**dod-24 Downstream Of DAF-16 (Regulated by DAF-16) in Caenorhabditis elegans**

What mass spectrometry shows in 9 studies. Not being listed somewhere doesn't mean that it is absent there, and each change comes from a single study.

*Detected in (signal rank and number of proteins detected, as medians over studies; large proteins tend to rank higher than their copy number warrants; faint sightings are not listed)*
whole body: #2100 of 5100 (3 studies, 1200 to 3100)
whole organism: #1800 of 3200 (3 studies, 1100 to 3300)
young adult: #3300 of 5400 (1 study)

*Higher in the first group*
UV-B (60 mJ/cm2, 6 h) vs mock treatment — whole L1 larvae of Caenorhabditis elegans (wild type N2) — 3.3× (n=5)
UV-B (60 mJ/cm2, 6 h) vs mock treatment — whole L1 larvae of Caenorhabditis elegans lin-52(n771) mutants — 3× (n=5)
day 5 vs day 1 of adulthood, wild type — whole adult C. elegans worms — 1.9× (n=4)
Pseudomonas aeruginosa PA14 infection vs E. coli OP50 in wild-type worms — whole adult Caenorhabditis elegans wild-type N2 worms — quantified only in N2 PA14 (n=5)
Pseudomonas aeruginosa PA14 infection vs E. coli OP50 in npr-8 mutant worms — whole adult Caenorhabditis elegans npr-8 mutant worms — quantified only in npr-8 PA14 (n=5)
cisplatin (300 ug/ml, 6 h) vs untreated — 1-day-old adult Caenorhabditis elegans wild-type worms — 1.5× (n=4)
cisplatin (300 ug/ml, 6 h) vs untreated, in sek-1 mutants — 1-day-old adult Caenorhabditis elegans sek-1 mutant worms — 2.7× (n=4)

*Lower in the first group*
tif-1A RNAi vs control RNAi at adult day 12 — whole adult Caenorhabditis elegans worms fed E. coli HT115 — 2.7× (n=5)
ncl-1 RNAi vs control RNAi at adult day 12 — whole adult Caenorhabditis elegans worms fed E. coli HT115 — 2.2× (n=5)
adult day 12 vs adult day 2, both control RNAi — whole adult Caenorhabditis elegans worms fed E. coli HT115 — 3.9× (n=5)